Thioredoxin (ZEAMMB73_Zm00001d038652) in Zea mays

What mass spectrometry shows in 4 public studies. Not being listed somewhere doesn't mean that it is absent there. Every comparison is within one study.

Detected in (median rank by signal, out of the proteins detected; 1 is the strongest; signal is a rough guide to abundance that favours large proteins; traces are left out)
- root — #1100 of 3700 (2 studies, 770 to 1400)
- leaf — #950 of 1700 (1 study)

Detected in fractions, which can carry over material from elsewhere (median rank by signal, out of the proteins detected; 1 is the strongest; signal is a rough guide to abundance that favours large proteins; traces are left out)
- leaf, depleted of abundant proteins — #360 of 2100 (1 study)

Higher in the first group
- RuBisCO-depleted leaf extracts of maize inbred B73 | drought (10 days) vs well-watered, in inbred B73 | 2× (n=3)